# Suppressor of clathrin deficiency 6, putative (Tb927.11.550) in Trypanosoma brucei

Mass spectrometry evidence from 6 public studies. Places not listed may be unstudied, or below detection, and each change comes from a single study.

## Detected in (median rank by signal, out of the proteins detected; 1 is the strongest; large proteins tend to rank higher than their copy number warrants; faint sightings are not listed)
  bloodstream form | #140 of 3900 (1 study)
  cultured cells | #260 of 3700 (4 studies, 150 to 390)

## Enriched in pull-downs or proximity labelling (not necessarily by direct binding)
  ALPH1-TurboID (endogenous) vs parental cells without TurboID, in streptavidin pull-downs from procyclic Trypanosoma brucei cells: quantified only in ALPH1 endogenous (n=2)
  CMGC kinase-TurboID vs parental cells without TurboID, in streptavidin pull-downs from procyclic Trypanosoma brucei cells: quantified only in CMGC kinase bait (n=3)
  XRNA-mNeonGreen pull-down vs untagged wild-type cells, in mNeonGreen-trap pull-downs from cryomilled procyclic Trypanosoma brucei cells: 12× (n=4)